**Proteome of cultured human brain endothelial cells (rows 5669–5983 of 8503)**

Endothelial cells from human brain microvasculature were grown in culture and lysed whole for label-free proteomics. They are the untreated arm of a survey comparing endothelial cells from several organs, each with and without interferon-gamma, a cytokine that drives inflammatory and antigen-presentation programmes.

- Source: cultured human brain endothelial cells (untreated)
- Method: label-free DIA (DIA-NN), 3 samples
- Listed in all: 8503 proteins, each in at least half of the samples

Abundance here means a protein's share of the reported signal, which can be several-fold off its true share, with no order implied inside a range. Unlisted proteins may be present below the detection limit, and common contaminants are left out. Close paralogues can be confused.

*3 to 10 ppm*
gene name	accession	protein name
ABCB10	Q9NRK6	ATP-binding cassette sub-family B member 10, mitochondrial
ABHD17B	Q5VST6	Alpha/beta hydrolase domain-containing protein 17B
ACBD5	Q5T8D3	Acyl-CoA-binding domain-containing protein 5
ADAMTS18	Q8TE60	A disintegrin and metalloproteinase with thrombospondin motifs 18
ADARB1	P78563	Double-stranded RNA-specific editase 1
ADGRF5	Q8IZF2	Adhesion G protein-coupled receptor F5
AFF4	Q9UHB7	AF4/FMR2 family member 4
AGPAT1	Q99943	1-acyl-sn-glycerol-3-phosphate acyltransferase alpha
AKT2	P31751	RAC-beta serine/threonine-protein kinase
ALDH1A3	P47895	Retinaldehyde dehydrogenase 3
ALKBH6	Q3KRA9	Probable RNA/DNA demethylase ALKBH6
ANAPC2	Q9UJX6	Anaphase-promoting complex subunit 2
ANKRD11	Q6UB99	Ankyrin repeat domain-containing protein 11
ANKRD13D	Q6ZTN6	Ankyrin repeat domain-containing protein 13D
ARFRP1	Q13795	ADP-ribosylation factor-related protein 1
ARHGAP10	A1A4S6	Rho GTPase-activating protein 10
ARHGAP5	Q13017	Rho GTPase-activating protein 5
ARL15	Q9NXU5	ADP-ribosylation factor-like protein 15
ASDURF	L0R819	ASNSD1 upstream open reading frame protein
ASPM	Q8IZT6	Abnormal spindle-like microcephaly-associated protein
ATG2B	Q96BY7	Autophagy-related protein 2 homolog B
ATP13A3	Q9H7F0	Polyamine-transporting ATPase 13A3
ATR	Q13535	Serine/threonine-protein kinase ATR
B4GALT5	O43286	Beta-1,4-galactosyltransferase 5
BCAR3	O75815	Breast cancer anti-estrogen resistance protein 3
BCKDHB	P21953	2-oxoisovalerate dehydrogenase subunit beta, mitochondrial
BIRC2	Q13490	Baculoviral IAP repeat-containing protein 2
BMP6	P22004	Bone morphogenetic protein 6
BORCS7	Q96B45	BLOC-1-related complex subunit 7
BRAF	P15056	Serine/threonine-protein kinase B-raf
BRD1	O95696	Bromodomain-containing protein 1
C19orf12	Q9NSK7	Protein C19orf12
C1orf198	Q9H425	Uncharacterized protein C1orf198
C2orf49	Q9BVC5	Ashwin
C2orf76	Q3KRA6	UPF0538 protein C2orf76
C6orf47	O95873	Uncharacterized protein C6orf47
C6orf89	Q6UWU4	Bombesin receptor-activated protein C6orf89
C9orf78	Q9NZ63	Splicing factor C9orf78
CAAP1	Q9H8G2	Caspase activity and apoptosis inhibitor 1
CAP2	P40123	Adenylyl cyclase-associated protein 2
CAPN5	O15484	Calpain-5
CBR4	Q8N4T8	3-oxoacyl-[acyl-carrier-protein] reductase
CCDC51	Q96ER9	Mitochondrial potassium channel
CCDC61	Q9Y6R9	Centrosomal protein CCDC61
CCND2	P30279	G1/S-specific cyclin-D2
CCNDBP1	O95273	Cyclin-D1-binding protein 1
CCNT1	O60563	Cyclin-T1
CD274	Q9NZQ7	Programmed cell death 1 ligand 1
CDC42EP3	Q9UKI2	Cdc42 effector protein 3
CDH11	P55287	Cadherin-11
CDKN1B	P46527	Cyclin-dependent kinase inhibitor 1B
CDYL2	Q8N8U2	Chromodomain Y-like protein 2
CEACAM1	P13688	Cell adhesion molecule CEACAM1
CEP43	O95684	Centrosomal protein 43
CEP97	Q8IW35	Centrosomal protein of 97 kDa
CERK	Q8TCT0	Ceramide kinase
CERS6	Q6ZMG9	Ceramide synthase 6
CFI	P05156	Complement factor I
CHTF18	Q8WVB6	Chromosome transmission fidelity protein 18 homolog
CIC	Q96RK0	Protein capicua homolog
CIR1	Q86X95	Corepressor interacting with RBPJ 1
CLN3	Q13286	Battenin
CNOT6	Q9ULM6	CCR4-NOT transcription complex subunit 6
CNTNAP3	Q9BZ76	Contactin-associated protein-like 3
COPRS	Q9NQ92	Coordinator of PRMT5 and differentiation stimulator
COQ6	Q9Y2Z9	Ubiquinone biosynthesis monooxygenase COQ6, mitochondrial
COX11	Q9Y6N1	Cytochrome c oxidase assembly protein COX11, mitochondrial
CREG1	O75629	Protein CREG1
CROCC	Q5TZA2	Rootletin
CRYBG1	Q9Y4K1	Beta/gamma crystallin domain-containing protein 1
CRYBG3	Q68DQ2	Very large A-kinase anchor protein
CTBS	Q01459	Di-N-acetylchitobiase
CTDNEP1	O95476	CTD nuclear envelope phosphatase 1
CTDSP1	Q9GZU7	Carboxy-terminal domain RNA polymerase II polypeptide A small phosphatase 1
CUEDC2	Q9H467	CUE domain-containing protein 2
CUX1	P39880	Homeobox protein cut-like 1
CXXC1	Q9P0U4	CXXC-type zinc finger protein 1
CYTH2	Q99418	Cytohesin-2
DAB2IP	Q5VWQ8	Disabled homolog 2-interacting protein
DCAF5	Q96JK2	DDB1- and CUL4-associated factor 5
DCAF6	Q58WW2	DDB1- and CUL4-associated factor 6
DENND11	A4D1U4	DENN domain-containing protein 11
DGCR6L	Q9BY27	Protein DGCR6L
DGKZ	Q13574	Diacylglycerol kinase zeta
DICER1	Q9UPY3	Endoribonuclease Dicer
DLC1	Q96QB1	Rho GTPase-activating protein 7
DLEC1	Q9Y238	Deleted in lung and esophageal cancer protein 1
DMAC2L	Q99766	ATP synthase subunit s, mitochondrial
DMAP1	Q9NPF5	DNA methyltransferase 1-associated protein 1
DMXL1	Q9Y485	DmX-like protein 1
DPY19L3	Q6ZPD9	Protein C-mannosyl-transferase DPY19L3
DYNLT3	P51808	Dynein light chain Tctex-type 3
EDEM2	Q9BV94	ER degradation-enhancing alpha-mannosidase-like protein 2
EHBP1	Q8NDI1	EH domain-binding protein 1
EHHADH	Q08426	Peroxisomal bifunctional enzyme
EIF4EBP2	Q13542	Eukaryotic translation initiation factor 4E-binding protein 2
ELF1	P32519	ETS-related transcription factor Elf-1
EPHA4	P54764	Ephrin type-A receptor 4
EPHB1	P54762	Ephrin type-B receptor 1
ERCC1	P07992	DNA excision repair protein ERCC-1
ERCC6	Q03468	DNA excision repair protein ERCC-6
ESM1	Q9NQ30	Endothelial cell-specific molecule 1
F2R	P25116	Proteinase-activated receptor 1
FAM120C	Q9NX05	Constitutive coactivator of PPAR-gamma-like protein 2
FAM133B	Q5BKY9	Protein FAM133B
FAM168A	Q92567	Protein FAM168A
FAS	P25445	Tumor necrosis factor receptor superfamily member 6
FBH1	Q8NFZ0	F-box DNA helicase 1
FBXO38	Q6PIJ6	F-box only protein 38
FBXO42	Q6P3S6	F-box only protein 42
FBXW9	Q5XUX1	F-box/WD repeat-containing protein 9
FCSK	Q8N0W3	L-fucose kinase
FHIP2B	Q86V87	FHF complex subunit HOOK-interacting protein 2B
GALC	P54803	Galactocerebrosidase
GEMIN8	Q9NWZ8	Gem-associated protein 8
GIGYF1	O75420	GRB10-interacting GYF protein 1
GINS2	Q9Y248	DNA replication complex GINS protein PSF2
GLE1	Q53GS7	mRNA export factor GLE1
GPAT3	Q53EU6	Glycerol-3-phosphate acyltransferase 3
GPAT4	Q86UL3	Glycerol-3-phosphate acyltransferase 4
GPCPD1	Q9NPB8	Glycerophosphocholine phosphodiesterase GPCPD1
GPN2	Q9H9Y4	GPN-loop GTPase 2
GPSM3	Q9Y4H4	G-protein-signaling modulator 3
GRB14	Q14449	Growth factor receptor-bound protein 14
GTPBP6	O43824	Putative GTP-binding protein 6
HECTD4	Q9Y4D8	Probable E3 ubiquitin-protein ligase HECTD4
HEMK2	Q9Y5N5	Methyltransferase HEMK2
HMGN2	P05204	Non-histone chromosomal protein HMG-17
HSCB	Q8IWL3	Iron-sulfur cluster co-chaperone protein HscB
IFT122	Q9HBG6	Intraflagellar transport protein 122 homolog
IGF1R	P08069	Insulin-like growth factor 1 receptor
IL1RL1	Q01638	Interleukin-1 receptor-like 1
INPP4A	Q96PE3	Inositol polyphosphate-4-phosphatase type I A
IPO13	O94829	Importin-13
ISG20L2	Q9H9L3	Interferon-stimulated 20 kDa exonuclease-like 2
JUND	P17535	Transcription factor JunD
KAT7	O95251	Histone acetyltransferase KAT7
KATNA1	O75449	Katanin p60 ATPase-containing subunit A1
KATNB1	Q9BVA0	Katanin p80 WD40 repeat-containing subunit B1
KBTBD2	Q8IY47	Kelch repeat and BTB domain-containing protein 2
KCMF1	Q9P0J7	E3 ubiquitin-protein ligase KCMF1
KIAA0319L	Q8IZA0	Dyslexia-associated protein KIAA0319-like protein
KIF3A	Q9Y496	Kinesin-like protein KIF3A
KLHL22	Q53GT1	Kelch-like protein 22
L2HGDH	Q9H9P8	L-2-hydroxyglutarate dehydrogenase, mitochondrial
LDLR	P01130	Low-density lipoprotein receptor
LDLRAP1	Q5SW96	Low density lipoprotein receptor adapter protein 1
LRIG1	Q96JA1	Leucine-rich repeats and immunoglobulin-like domains protein 1
LRRC14	Q15048	Leucine-rich repeat-containing protein 14
LRRC41	Q15345	Leucine-rich repeat-containing protein 41
MANEA	Q5SRI9	Glycoprotein endo-alpha-1,2-mannosidase
MAPKAPK3	Q16644	MAP kinase-activated protein kinase 3
MARF1	Q9Y4F3	Meiosis regulator and mRNA stability factor 1
MARK3	P27448	MAP/microtubule affinity-regulating kinase 3
MCOLN1	Q9GZU1	Mucolipin-1
MEGF6	O75095	Multiple epidermal growth factor-like domains protein 6
MICALL2	Q8IY33	MICAL-like protein 2
MLX	Q9UH92	Max-like protein X
MLXIP	Q9HAP2	MLX-interacting protein
MMP15	P51511	Matrix metalloproteinase-15
MON1A	Q86VX9	Vacuolar fusion protein MON1 homolog A
MPHOSPH8	Q99549	M-phase phosphoprotein 8
MRC1	P22897	Macrophage mannose receptor 1
MRPS18C	Q9Y3D5	Small ribosomal subunit protein bS18m
MTCL2	O94964	Microtubule cross-linking factor 2
MTHFS	P49914	5-formyltetrahydrofolate cyclo-ligase
MTMR14	Q8NCE2	Phosphatidylinositol-3,5-bisphosphate 3-phosphatase MTMR14
MX1	P20591	Interferon-induced GTP-binding protein Mx1
MYORG	Q6NSJ0	Myogenesis-regulating glycosidase
NDUFAF1	Q9Y375	Complex I intermediate-associated protein 30, mitochondrial
NDUFV3	P56181	NADH dehydrogenase [ubiquinone] flavoprotein 3, mitochondrial
NEPRO	Q6NW34	Nucleolus and neural progenitor protein
NFATC2	Q13469	Nuclear factor of activated T-cells, cytoplasmic 2
NFXL1	Q6ZNB6	NF-X1-type zinc finger protein NFXL1
NLRP1	Q9C000	NACHT, LRR and PYD domains-containing protein 1
NME6	O75414	Nucleoside diphosphate kinase 6
NOM1	Q5C9Z4	Nucleolar MIF4G domain-containing protein 1
NOTCH2	Q04721	Neurogenic locus notch homolog protein 2
NUP42	O15504	Nucleoporin NUP42
OTUD7B	Q6GQQ9	OTU domain-containing protein 7B
P4HTM	Q9NXG6	Transmembrane prolyl 4-hydroxylase
PCMTD1	Q96MG8	Protein-L-isoaspartate O-methyltransferase domain-containing protein 1
PDCD2	Q16342	Programmed cell death protein 2
PDE2A	O00408	cGMP-dependent 3',5'-cyclic phosphodiesterase
PHACTR2	O75167	Phosphatase and actin regulator 2
PHF10	Q8WUB8	PHD finger protein 10
PHF3	Q92576	PHD finger protein 3
PIGO	Q8TEQ8	GPI ethanolamine phosphate transferase 3, catalytic subunit
PINX1	Q96BK5	PIN2/TERF1-interacting telomerase inhibitor 1
PIP5K1A	Q99755	Phosphatidylinositol 4-phosphate 5-kinase type-1 alpha
PITPNM2	Q9BZ72	Membrane-associated phosphatidylinositol transfer protein 2
PKD2	Q13563	Polycystin-2
PKP4	Q99569	Plakophilin-4
PLCB1	Q9NQ66	1-phosphatidylinositol 4,5-bisphosphate phosphodiesterase beta-1
PLEKHA1	Q9HB21	Pleckstrin homology domain-containing family A member 1
PLEKHA5	Q9HAU0	Pleckstrin homology domain-containing family A member 5
PMF1	Q6P1K2	Polyamine-modulated factor 1
PNMA1	Q8ND90	Paraneoplastic antigen Ma1
PNMA2	Q9UL42	Paraneoplastic antigen Ma2
POLG2	Q9UHN1	DNA polymerase subunit gamma-2
POLR1H	Q9P1U0	DNA-directed RNA polymerase I subunit RPA12
POLR3B	Q9NW08	DNA-directed RNA polymerase III subunit RPC2
POLR3D	P05423	DNA-directed RNA polymerase III subunit RPC4
POMGNT1	Q8WZA1	Protein O-linked-mannose beta-1,2-N-acetylglucosaminyltransferase 1
POMK	Q9H5K3	Protein O-mannose kinase
POTEKP	Q9BYX7	Putative beta-actin-like protein 3
PPP4R3B	Q5MIZ7	Serine/threonine-protein phosphatase 4 regulatory subunit 3B
PRDM2	Q13029	PR domain zinc finger protein 2
PREX2	Q70Z35	Phosphatidylinositol 3,4,5-trisphosphate-dependent Rac exchanger 2 protein
PRMT9	Q6P2P2	Protein arginine N-methyltransferase 9
PROSER2	Q86WR7	Proline and serine-rich protein 2
PRR14	Q9BWN1	Proline-rich protein 14
PSMB9	P28065	Proteasome subunit beta type-9
PTPMT1	Q8WUK0	Phosphatidylglycerophosphatase and protein-tyrosine phosphatase 1
RANGRF	Q9HD47	Ran guanine nucleotide release factor
RARS2	Q5T160	Probable arginine--tRNA ligase, mitochondrial
RASSF2	P50749	Ras association domain-containing protein 2
RBM24/RBM38	Q9BX46	RNA-binding protein 24
RBM45	Q8IUH3	RNA-binding protein 45
RBPJ	Q06330	Recombining binding protein suppressor of hairless
RCHY1	Q96PM5	RING finger and CHY zinc finger domain-containing protein 1
RIMOC1	A6NDU8	RAB7A-interacting MON1-CCZ1 complex subunit 1
RIN1	Q13671	Ras and Rab interactor 1
RIOX2	Q8IUF8	Ribosomal oxygenase 2
RNASEH2B	Q5TBB1	Ribonuclease H2 subunit B
RPS6KA5	O75582	Ribosomal protein S6 kinase alpha-5
RPS6KB2	Q9UBS0	Ribosomal protein S6 kinase beta-2
RRN3	Q9NYV6	RNA polymerase I-specific transcription initiation factor RRN3
RWDD1	Q9H446	RWD domain-containing protein 1
SAMD4B	Q5PRF9	Protein Smaug homolog 2
SAP130	Q9H0E3	Histone deacetylase complex subunit SAP130
SDE2	Q6IQ49	Splicing regulator SDE2
SEL1L3	Q68CR1	Protein sel-1 homolog 3
SEMA3F	Q13275	Semaphorin-3F
SENP1	Q9P0U3	Sentrin-specific protease 1
SETX	Q7Z333	Probable helicase senataxin
SH2B3	Q9UQQ2	SH2B adapter protein 3
SIN3B	O75182	Paired amphipathic helix protein Sin3b
SIRT6	Q8N6T7	NAD-dependent protein deacylase sirtuin-6
SLBP	Q14493	Histone RNA hairpin-binding protein
SLC23A2	Q9UGH3	Solute carrier family 23 member 2
SLC25A17	O43808	Peroxisomal membrane protein PMP34
SLC25A52/SLC25A51	Q3SY17	Mitochondrial nicotinamide adenine dinucleotide transporter SLC25A52
SLC30A6	Q6NXT4	Zinc transporter 6
SLC37A4	O43826	Glucose-6-phosphate exchanger SLC37A4
SLC38A1	Q9H2H9	Sodium-coupled neutral amino acid symporter 1
SMARCAL1	Q9NZC9	SWI/SNF-related matrix-associated actin-dependent regulator of chromatin subfamily A-like protein 1
SMC6	Q96SB8	Structural maintenance of chromosomes protein 6
SMG7	Q92540	Nonsense-mediated mRNA decay factor SMG7
SNX19	Q92543	Sorting nexin-19
SPATA20	Q8TB22	Spermatogenesis-associated protein 20
SPIRE1	Q08AE8	Protein spire homolog 1
SQLE	Q14534	Squalene monooxygenase
SSH2	Q76I76	Protein phosphatase Slingshot homolog 2
ST3GAL1	Q11201	CMP-N-acetylneuraminate-beta-galactosamide-alpha-2,3-sialyltransferase 1
STRIP2	Q9ULQ0	Striatin-interacting protein 2
STX2	P32856	Syntaxin-2
SYF2	O95926	Pre-mRNA-splicing factor SYF2
SZRD1	Q7Z422	SUZ RNA-binding domain-containing
TAF4	O00268	Transcription initiation factor TFIID subunit 4
TAF9B	Q9HBM6	Transcription initiation factor TFIID subunit 9B
TAPBPL	Q9BX59	Tapasin-related protein
TATDN3	Q17R31	Deoxyribonuclease TATDN3
TBC1D10A	Q9BXI6	TBC1 domain family member 10A
TDP2	O95551	Tyrosyl-DNA phosphodiesterase 2
TDRD3	Q9H7E2	Tudor domain-containing protein 3
THAP11	Q96EK4	THAP domain-containing protein 11
TMEM126B	Q8IUX1	Complex I assembly factor TMEM126B, mitochondrial
TMEM131	Q92545	Transmembrane protein 131
TMEM132A	Q24JP5	Transmembrane protein 132A
TMEM163	Q8TC26	Transmembrane protein 163
TMEM237	Q96Q45	Transmembrane protein 237
TMEM68	Q96MH6	DGAT1/2-independent enzyme synthesizing storage lipids
TNFRSF10D	Q9UBN6	Tumor necrosis factor receptor superfamily member 10D
TOMM40L	Q969M1	Mitochondrial import receptor subunit TOM40B
TRAPPC9	Q96Q05	Trafficking protein particle complex subunit 9
TRIM11	Q96F44	E3 ubiquitin-protein ligase TRIM11
TRMU	O75648	Mitochondrial tRNA-specific 2-thiouridylase 1
TSEN15	Q8WW01	tRNA-splicing endonuclease subunit Sen15
TSPAN4	O14817	Tetraspanin-4
TSTD1	Q8NFU3	Thiosulfate:glutathione sulfurtransferase
TTC17	Q96AE7	Tetratricopeptide repeat protein 17
TTL	Q8NG68	Tubulin--tyrosine ligase
TUBGCP5	Q96RT8	Gamma-tubulin complex component 5
TUT7	Q5VYS8	Terminal uridylyltransferase 7
TXLNG	Q9NUQ3	Gamma-taxilin
TXNIP	Q9H3M7	Thioredoxin-interacting protein
UBE2S	Q16763	Ubiquitin-conjugating enzyme E2 S
UNC13B	O14795	Protein unc-13 homolog B
UQCC1	Q9NVA1	Ubiquinol-cytochrome c reductase complex assembly factor 1
URGCP	Q8TCY9	Up-regulator of cell proliferation
UTP11	Q9Y3A2	Probable U3 small nucleolar RNA-associated protein 11
VCAM1	P19320	Vascular cell adhesion protein 1
VPS50	Q96JG6	Syndetin
WAC	Q9BTA9	WW domain-containing adapter protein with coiled-coil
WDR13	Q9H1Z4	WD repeat-containing protein 13
WDR59	Q6PJI9	GATOR2 complex protein WDR59
WDR7	Q9Y4E6	WD repeat-containing protein 7
WDR81	Q562E7	WD repeat-containing protein 81
WWP2	O00308	NEDD4-like E3 ubiquitin-protein ligase WWP2
XYLB	O75191	Xylulose kinase
XYLT2	Q9H1B5	Xylosyltransferase 2
YRDC	Q86U90	Threonylcarbamoyl-AMP synthase
ZBED1	O96006	E3 SUMO-protein ligase ZBED1
ZBTB8OS	Q8IWT0	Protein archease
ZDHHC21	Q8IVQ6	Palmitoyltransferase ZDHHC21
ZDHHC3	Q9NYG2	Palmitoyltransferase ZDHHC3
ZDHHC8	Q9ULC8	Palmitoyltransferase ZDHHC8
ZFY/ZFX	P08048	Zinc finger Y-chromosomal protein
ZFYVE9	O95405	Zinc finger FYVE domain-containing protein 9
ZMYND11	Q15326	Zinc finger MYND domain-containing protein 11
ZNF512B	Q96KM6	Zinc finger protein 512B
ZNF800	Q2TB10	Zinc finger protein 800
ZNFX1	Q9P2E3	NFX1-type zinc finger-containing protein 1
ZSWIM8	A7E2V4	Zinc finger SWIM domain-containing protein 8